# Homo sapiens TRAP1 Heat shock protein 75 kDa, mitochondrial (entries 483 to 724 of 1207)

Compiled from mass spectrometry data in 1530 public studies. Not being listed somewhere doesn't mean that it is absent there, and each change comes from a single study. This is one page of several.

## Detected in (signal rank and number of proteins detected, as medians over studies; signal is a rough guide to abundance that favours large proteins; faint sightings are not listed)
- HCT-15 cells: rank 650 of 5900 (2 studies, 40 to 1300)
- WM-266-4 cells: rank 420 of 2500 (1 study)
- urothelial cells (Homo sapiens with BK polyomavirus): rank 740 of 7500 (1 study)
- HFFF-TERT fibroblasts (Homo sapiens with Human betaherpesvirus 5): rank 710 of 7000 (2 studies, 700 to 720)
- IMR-32 cells: rank 480 of 3200 (1 study)
- left atrium: rank 620 of 5300 (1 study)
- pancreatic β-like cell spheroids: rank 420 of 2400 (1 study)
- diffuse intrinsic pontine glioma cells: rank 440 of 2600 (1 study)
- pancreas: rank 510 of 3600 (6 studies, 140 to 1200)
- fibroblasts (Homo sapiens with human cytomegalovirus): rank 700 of 6600 (1 study)
- iPSC-derived endothelial cells: rank 710 of 6700 (1 study)
- SK-N-SH cells (Homo sapiens with West Nile virus): rank 490 of 3200 (1 study)
- limbal epithelial stem cells: rank 560 of 4100 (1 study)
- OMM2.5 cells: rank 500 of 3400 (1 study)
- temporal artery: rank 560 of 4200 (1 study)
- urothelial cells: rank 760 of 7500 (1 study)
- soleus muscle: rank 600 of 4700 (2 studies, 120 to 1100)
- monocyte-derived macrophages: rank 540 of 3900 (10 studies, middle half 360 to 930)
- THP-1 macrophages (Homo sapiens with Vaccinia virus): rank 740 of 7200 (1 study)
- oral squamous cell carcinoma: rank 590 of 4600 (1 study)
- granulosa cells: rank 550 of 4000 (4 studies, 100 to 620)
- tumor: rank 690 of 6200 (1 study)
- JSQ-3 cells: rank 500 of 3300 (1 study)
- NB4 cells: rank 620 of 4900 (2 studies, 570 to 670)
- left ventricle myocardium: rank 460 of 2700 (2 studies, 440 to 480)
- bone marrow mesenchymal stem cells: rank 660 of 5500 (2 studies, 500 to 820)
- peripheral blood AML blasts: rank 660 of 5500 (1 study)
- fibroblasts (Homo sapiens with Human betaherpesvirus 5): rank 740 of 6900 (1 study)
- A-498 cells: rank 660 of 5300 (2 studies, 630 to 680)
- MDA-MB-231 cells: rank 600 of 4500 (37 studies, middle half 450 to 750)
- N/TERT keratinocytes: rank 620 of 4700 (1 study)
- NCI-H838 cells: rank 510 of 3100 (1 study)
- Ishikawa cells: rank 660 of 5400 (2 studies, 400 to 920)
- pancreatic duct-like organoids: rank 650 of 5200 (2 studies, 590 to 710)
- iPSC-derived macrophages: rank 610 of 4500 (4 studies, 88 to 940)
- Flp-In T-REx 293 cells: rank 830 of 8300 (1 study)
- HCC38 cells: rank 280 of 960 (1 study)
- heart: rank 480 of 2800 (5 studies, 280 to 710)
- OV81.2 cells: rank 770 of 7200 (1 study)
- H226 cells: rank 510 of 3100 (1 study)
- OKF6/TERT1 cells: rank 600 of 4100 (1 study)
- peripheral blood leukemia cells: rank 700 of 5600 (3 studies, 660 to 760)
- H4 cells: rank 670 of 5100 (1 study)
- THP-1 macrophages: rank 650 of 4800 (9 studies, middle half 580 to 790)
- intestinal epithelial cell monolayers: rank 700 of 5500 (1 study)
- SW480 and SW620 cells: rank 570 of 3700 (1 study)
- Jurkat cells: rank 710 of 5600 (19 studies, middle half 560 to 1100)
- SK-OV-3 cells: rank 620 of 4400 (4 studies, 430 to 1600)
- hippocampal graft (Homo sapiens with Mus musculus): rank 830 of 7600 (1 study)
- skeletal muscle organoids: rank 290 of 920 (1 study)
- SK-HEP-1 cells: rank 580 of 3600 (1 study)
- H1944 cells: rank 500 of 2700 (1 study)
- WM989-A6-G3 cells: rank 160 of 280 (1 study)
- osteoblasts: rank 810 of 7100 (1 study)
- A549-ACE2 cells (Homo sapiens with Severe acute respiratory syndrome-related coronavirus): rank 730 of 5700 (1 study)
- prefrontal cortex: rank 680 of 5000 (2 studies, 490 to 870)
- prostate tumor xenograft: rank 380 of 1500 (1 study)
- SCaBER cells: rank 720 of 5400 (1 study)
- iPSC-derived retinal pigment epithelium: rank 850 of 7600 (1 study)
- KCNR cells: rank 920 of 8700 (1 study)
- lung: rank 620 of 4000 (8 studies, middle half 370 to 1200)
- 2102Ep cells: rank 560 of 3200 (1 study)
- kidney: rank 510 of 2700 (10 studies, middle half 390 to 670)
- SQ20B cells: rank 560 of 3200 (1 study)
- Caki-1 cells: rank 530 of 2800 (2 studies, 430 to 620)
- metastatic tumor: rank 460 of 2100 (1 study)
- breast cell lines: rank 490 of 2300 (1 study)
- intestine: rank 510 of 2600 (1 study)
- 143B cells: rank 680 of 4500 (1 study)
- HCC1937 cells: rank 640 of 4100 (1 study)
- white matter: rank 520 of 2600 (5 studies, 69 to 1100)
- BeWo b30 cells: rank 650 of 4000 (1 study)
- luminal progenitor cells: rank 790 of 5800 (1 study)
- trophectoderm stem cells: rank 560 of 3000 (1 study)
- SiHa cells: rank 390 of 1400 (1 study)
- P12-ICHIKAWA cells: rank 600 of 3300 (1 study)
- GAMG cells: rank 870 of 7000 (2 studies, 670 to 1100)
- DKFZ-BT40 cells: rank 790 of 5600 (1 study)
- intermediate monocytes: rank 670 of 4100 (1 study)
- NLF cells: rank 630 of 3600 (1 study)
- cerebellum: rank 640 of 3700 (5 studies, 130 to 1400)
- AC16 cells: rank 850 of 6500 (2 studies, 510 to 1200)
- THP-1 cells (Homo sapiens with Mycobacterium marinum): rank 580 of 3100 (1 study)
- craniopharyngioma: rank 640 of 3600 (1 study)
- tumor-associated macrophages: rank 740 of 4700 (2 studies, 380 to 1100)
- NIH:OVCAR-3 cells: rank 760 of 4900 (1 study)
- colon: rank 720 of 4300 (8 studies, middle half 500 to 1000)
- hepatic stellate cells: rank 880 of 6400 (1 study)
- tubulointerstitium: rank 390 of 1300 (1 study)
- Mast97 cells: rank 1000 of 8700 (1 study)
- peripheral blood mononuclear cells: rank 860 of 5900 (5 studies, 220 to 2700)
- dermal lymphatic endothelial cells: rank 760 of 4600 (1 study)
- lung tumor: rank 770 of 4700 (5 studies, 640 to 1600)
- cardiac fibroblasts: rank 630 of 3200 (2 studies, 85 to 1200)
- ACH-3P cells: rank 580 of 2600 (1 study)
- Capan-2 cells: rank 560 of 2400 (3 studies, 290 to 580)
- C-33 A cells: rank 420 of 1400 (1 study)
- cancer-associated fibroblasts: rank 930 of 6700 (2 studies, 900 to 960)
- MAST109 cells: rank 1100 of 8700 (1 study)
- keratinocytes: rank 730 of 4100 (6 studies, 100 to 950)
- IMR-90 cells: rank 990 of 7500 (1 study)
- mobilized peripheral blood CD34+ cells: rank 1000 of 8300 (1 study)
- RPE1 cells: rank 640 of 3000 (5 studies, 320 to 1000)
- kidney tubular epithelial cells: rank 1100 of 9200 (1 study)
- SNU-387 cells: rank 920 of 6300 (2 studies, 750 to 1100)
- DKFZ-BT66 cells: rank 880 of 5700 (1 study)
- hepatocyte spheroids: rank 660 of 3200 (3 studies, 580 to 770)
- endothelial cells: rank 600 of 2700 (2 studies, 580 to 620)
- ventricular zone: rank 600 of 2600 (1 study)
- lung airway cells: rank 460 of 1500 (1 study)
- HGEK-16 gingival keratinocytes (Homo sapiens with Aggregatibacter aphrophilus with Aggregatibacter actinomycetemcomitans): rank 680 of 3300 (1 study)
- CHME3 cells: rank 730 of 3800 (1 study)
- macrophages: rank 720 of 3600 (2 studies, 11 to 1400)
- lentoid bodies: rank 1100 of 8700 (1 study)
- HGEK-16 gingival keratinocytes (Homo sapiens with Aggregatibacter actinomycetemcomitans): rank 690 of 3300 (1 study)
- KARPAS-45 cells: rank 690 of 3400 (1 study)
- HaCaT cells: rank 600 of 2500 (9 studies, middle half 330 to 650)
- MO3.13 cells: rank 520 of 1800 (4 studies, 210 to 990)
- pancreatic ductal adenocarcinoma xenograft (Homo sapiens with Mus musculus): rank 640 of 2800 (1 study)
- chorionic villi: rank 470 of 1500 (1 study)
- gingival fibroblasts (Homo sapiens with Human alphaherpesvirus 1): rank 880 of 5200 (1 study)
- SUP-T1 cells: rank 630 of 2700 (2 studies, 450 to 820)
- HGEK-16 gingival keratinocytes (Homo sapiens with Aggregatibacter aphrophilus): rank 700 of 3300 (1 study)
- pancreatic tumor epithelium: rank 690 of 3200 (1 study)
- CD34+ bone marrow cells: rank 780 of 4100 (1 study)
- HFE cells: rank 500 of 1700 (1 study)
- MRC-5 cells (Homo sapiens with Simian adenovirus Y25 with Severe acute respiratory syndrome coronavirus 2): rank 940 of 5900 (1 study)
- neural progenitor cells: rank 940 of 5700 (5 studies, 610 to 1300)
- leukemic stem/progenitor cells: rank 1100 of 7800 (1 study)
- Caki-2 cells: rank 570 of 2100 (2 studies, 560 to 580)
- nasal epithelium ALI culture (Homo sapiens with Severe acute respiratory syndrome coronavirus 2): rank 820 of 4300 (1 study)
- LX-2 cells: rank 1100 of 7300 (2 studies, 740 to 1400)
- ECRF24 cells: rank 720 of 3300 (1 study)
- umbilical vein endothelial cells: rank 810 of 4100 (6 studies, 360 to 1100)
- nasal epithelium ALI culture: rank 820 of 4300 (1 study)
- right ventricle myocardium: rank 650 of 2600 (1 study)
- ascending colon: rank 600 of 2300 (1 study)
- intestinal organoid monolayers (Homo sapiens with microbial community): rank 1000 of 6300 (1 study)
- CFPAC-1 cells: rank 590 of 2200 (2 studies, 520 to 660)
- low-grade serous ovarian carcinoma cell lines: rank 940 of 5500 (1 study)
- HFFF-TERT fibroblasts (Homo sapiens with Vaccinia virus): rank 1100 of 6900 (2 studies)
- placenta barrier model: rank 1100 of 7000 (1 study)
- pancreatic ductal adenocarcinoma cells: rank 490 of 1400 (1 study)
- esophageal epithelium: rank 640 of 2500 (1 study)
- BJ-5ta cells: rank 1000 of 6400 (1 study)
- HPAC cells: rank 630 of 2400 (3 studies, 600 to 700)
- bronchial epithelial cells: rank 790 of 3700 (3 studies, 310 to 1300)
- HFFF-TERT fibroblasts: rank 1100 of 6900 (2 studies)
- RPTEC/TERT1 cells: rank 760 of 3300 (2 studies, 710 to 810)
- HFFF2 cells: rank 1100 of 6700 (1 study)
- SGBS preadipocytes: rank 680 of 2600 (1 study)
- right atrial appendage: rank 830 of 3900 (1 study)
- patient-derived glioblastoma cells: rank 850 of 4100 (1 study)
- brain endothelial cells: rank 1200 of 8500 (1 study)
- MRC-5 cells: rank 1000 of 5900 (1 study)
- HFF-1 cells (Homo sapiens with Human betaherpesvirus 5): rank 960 of 5100 (1 study)
- NCI-H1650 cells: rank 780 of 3300 (1 study)
- T24 cells: rank 900 of 4400 (4 studies, 29 to 2700)
- BT40 cells: rank 930 of 4600 (1 study)
- iPSC-derived midbrain dopaminergic neurons: rank 1100 of 6800 (2 studies, 840 to 1400)
- bile duct: rank 930 of 4600 (1 study)
- organotypic epidermis: rank 1100 of 6700 (1 study)
- intracellular in epithelial cells (Pseudomonas aeruginosa with Homo sapiens): rank 900 of 4200 (1 study)
- iPSC-derived astrocytes (Homo sapiens with JC polyomavirus): rank 1200 of 7600 (1 study)
- mesenchymal stem cells: rank 970 of 4800 (4 studies, 410 to 1500)
- type 1 skeletal muscle fibers: rank 610 of 1900 (1 study)
- HGEK-16 gingival keratinocytes: rank 780 of 3100 (1 study)
- mature scar: rank 530 of 1400 (1 study)
- cultured breast cell line: rank 1200 of 6900 (1 study)
- left atrial appendage: rank 670 of 2200 (1 study)
- CD34+ hematopoietic stem/progenitor cells: rank 1200 of 7000 (1 study)
- H1688 cells: rank 680 of 2200 (1 study)
- amniotic fluid cells: rank 680 of 2200 (2 studies, 680 to 690)
- foreskin fibroblasts: rank 1000 of 5100 (2 studies, 1000 to 1100)
- internal thoracic artery endothelial cells: rank 800 of 3000 (1 study)
- MOLT-16 cells: rank 850 of 3400 (1 study)
- blood neutrophils: rank 880 of 3600 (4 studies, 54 to 1500)
- cultured adipocytes: rank 1100 of 6000 (1 study)
- pluripotent stem cell-derived neurons: rank 940 of 4100 (1 study)
- double-positive cells: rank 1100 of 5800 (1 study)
- olfactory neuroepithelial cells: rank 800 of 2900 (1 study)
- infected red blood cells (Plasmodium falciparum with Homo sapiens): rank 640 of 1900 (1 study)
- small airway: rank 760 of 2600 (1 study)
- thyroid gland: rank 930 of 4000 (3 studies, 670 to 1700)
- pancreatic stroma: rank 660 of 2000 (1 study)
- coronary artery endothelial cells: rank 930 of 3900 (4 studies, 24 to 1400)
- ovary: rank 890 of 3600 (2 studies, 87 to 1700)
- hippocampus: rank 960 of 4100 (4 studies, 350 to 1200)
- carotid artery: rank 700 of 2200 (1 study)
- AML blasts: rank 1100 of 5800 (2 studies, 1000 to 1300)
- honeycomb cyst airway: rank 890 of 3500 (1 study)
- neurons: rank 1100 of 5800 (1 study)
- type 2 skeletal muscle fibers: rank 650 of 1900 (1 study)
- adipocytes: rank 920 of 3700 (2 studies, 380 to 1500)
- SK-MEL-239 cells: rank 1000 of 4700 (1 study)
- telencephalic organoids: rank 1200 of 5900 (1 study)
- SK-N-SH cells (Homo sapiens with Severe acute respiratory syndrome coronavirus 2): rank 1000 of 4600 (1 study)
- myotubes: rank 760 of 2500 (3 studies, 700 to 960)
- ileum: rank 900 of 3500 (1 study)
- neural stem cell spheroids: rank 780 of 2600 (1 study)
- Huh-7 Lunet cells: rank 790 of 2700 (1 study)
- RCC4 cells: rank 1200 of 6300 (1 study)
- ALL-SIL cells: rank 880 of 3300 (1 study)
- stem cell-derived cardiomyocyte aggregates: rank 960 of 4000 (1 study)
- lung alveoli: rank 630 of 1700 (1 study)
- stem cell-derived islets: rank 1000 of 4700 (1 study)
- bronchial epithelial cells (Homo sapiens with Severe acute respiratory syndrome-related coronavirus): rank 1100 of 5400 (1 study)
- paraganglioma: rank 900 of 3500 (1 study)
- exocrine pancreas parenchyma: rank 760 of 2500 (1 study)
- fibroblasts: rank 1200 of 5700 (6 studies, 490 to 1500)
- activated CD4+ T cells: rank 910 of 3400 (1 study)
- RT-112 cells: rank 790 of 2600 (2 studies, 520 to 1100)
- aortic endothelial cells: rank 1200 of 6100 (2 studies, 1200 to 1300)
- HepaRG cells: rank 740 of 2200 (3 studies, 700 to 880)
- sensorimotor cortex: rank 890 of 3200 (1 study)
- 786-O cells: rank 680 of 1900 (2 studies, 460 to 910)
- bronchial epithelial cells (Homo sapiens with Severe acute respiratory syndrome coronavirus 2): rank 1200 of 5400 (1 study)
- bone marrow reticulocytes: rank 660 of 1700 (1 study)
- colon mucosa: rank 970 of 3700 (4 studies, 770 to 1000)
- skeletal muscle: rank 740 of 2200 (15 studies, middle half 610 to 820)
- prostate: rank 800 of 2500 (3 studies, 74 to 1400)
- U251 cells: rank 1200 of 5400 (3 studies, 530 to 1400)
- naive B cells: rank 920 of 3300 (2 studies, 400 to 1400)
- esophagus: rank 940 of 3400 (5 studies, 470 to 1400)
- BEAS-2B cells: rank 1200 of 5100 (2 studies, 1100 to 1200)
- jejunal mucosa: rank 1300 of 6400 (1 study)
- kidney endothelial cells: rank 1500 of 8500 (1 study)
- glioblastoma tumor: rank 910 of 3100 (1 study)
- olfactory bulb: rank 900 of 3000 (2 studies)
- LN-18 cells: rank 780 of 2300 (1 study)
- HPB-ALL cells: rank 940 of 3200 (1 study)
- middle temporal gyrus: rank 940 of 3200 (1 study)
- NCH82 cells: rank 840 of 2600 (1 study)
- HMEC-1 cells: rank 960 of 3300 (1 study)
- thoracic aorta: rank 1400 of 6800 (1 study)
- brown adipocytes: rank 920 of 3100 (1 study)
- low-density neutrophils: rank 950 of 3200 (1 study)
- mature monocyte-derived dendritic cells: rank 1000 of 3800 (1 study)
- fibroblastic foci: rank 610 of 1300 (1 study)
- HFF cells infected with parasites (Toxoplasma gondii with Homo sapiens): rank 1100 of 4000 (1 study)
- meibomian gland carcinoma cells: rank 1000 of 3800 (1 study)
- urinary bladder: rank 950 of 3100 (2 studies, 500 to 1400)